**Arabidopsis thaliana MT-CYB, Cytochrome b**

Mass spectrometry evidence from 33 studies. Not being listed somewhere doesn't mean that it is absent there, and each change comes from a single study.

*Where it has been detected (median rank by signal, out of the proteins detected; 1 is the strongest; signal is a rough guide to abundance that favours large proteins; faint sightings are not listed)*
- seed	rank 870 of 7800 (1 study)
- rosette	rank 980 of 4600 (2 studies, 830 to 1100)
- cultured cells	rank 920 of 3500 (3 studies, 540 to 1400)
- cell suspension culture	rank 1200 of 4800 (1 study)
- root	rank 1600 of 6600 (5 studies, 670 to 4300)
- whole plant	rank 1800 of 4600 (5 studies, 1700 to 6900)
- seedling	rank 2000 of 4300 (11 studies, middle half 1600 to 2400)
- leaf	rank 1600 of 2600 (3 studies, 1100 to 1600)
- leaf epidermis (Arabidopsis thaliana with Fusarium graminearum)	rank 2200 of 3600 (1 study)
- shoot	rank 3000 of 5200 (2 studies, 2100 to 3800)
- leaf epidermis	rank 2500 of 3700 (1 study)

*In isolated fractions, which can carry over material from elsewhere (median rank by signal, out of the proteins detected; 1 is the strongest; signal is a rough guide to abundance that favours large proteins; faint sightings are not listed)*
- seed, polysomes	rank 180 of 5300 (1 study)
- root, plasma membrane	rank 230 of 4800 (1 study)
- seed, monosomes	rank 1500 of 6300 (1 study)

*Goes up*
- ciaf1-1 mutant vs wild type Col-0 — leaves of mature rosette of Arabidopsis thaliana — 1.4× (n=2)
- imbibed (48 h) vs after-ripened seeds, monosomal fraction — seeds of Arabidopsis thaliana accession Cvi-0 — 2.5× (n=3)
- lincomycin vs untreated, in Col-0 — 6-day-old Arabidopsis thaliana Col-0 seedlings — 1.6× (n=3)

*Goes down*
- 24 h white light vs 0 h (etiolated) — whole seedlings of Arabidopsis thaliana Col-0 grown 3 days in the dark — 1.5× (n=3)
- 48 h white light vs 0 h (etiolated) — whole seedlings of Arabidopsis thaliana Col-0 grown 3 days in the dark — 2.1× (n=3)
- 72 h white light vs 0 h (etiolated) — whole seedlings of Arabidopsis thaliana Col-0 grown 3 days in the dark — 2× (n=3)